== Metabolites identified in mouse lung by reversed-phase LC-MS/MS ==

Lungs were taken from adult male C57BL/6N mice that had been fed either a diet containing lysine labelled with six carbon-13 atoms or an unlabelled control diet. Animals were perfused with cold saline before organ collection, and polar metabolites were extracted and analysed by reversed-phase liquid chromatography with positive-mode tandem mass spectrometry. Names come from library matching of fragment spectra.

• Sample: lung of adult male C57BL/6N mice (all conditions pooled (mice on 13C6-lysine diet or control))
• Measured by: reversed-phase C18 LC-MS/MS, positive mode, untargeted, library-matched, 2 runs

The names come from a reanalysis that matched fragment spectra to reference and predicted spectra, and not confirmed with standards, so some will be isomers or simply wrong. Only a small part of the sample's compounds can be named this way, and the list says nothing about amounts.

Metabolite	Runs identified in
CAR 2:0	2/2
Choline	2/2
Glycerophosphocholine	2/2
Nicotinamide	2/2
Phenylalanine	2/2
Phosphocholine	2/2
Tryptophan	2/2
Adenosine	1/2
Carnitine	1/2
Glutamic acid	1/2

Choline and its derivatives phosphocholine and glycerophosphocholine were matched, consistent with the lung's heavy use of phosphatidylcholine for membranes and surfactant. Carnitine and acetylcarnitine, which shuttle fatty acyl and acetyl groups across mitochondrial membranes, were also identified.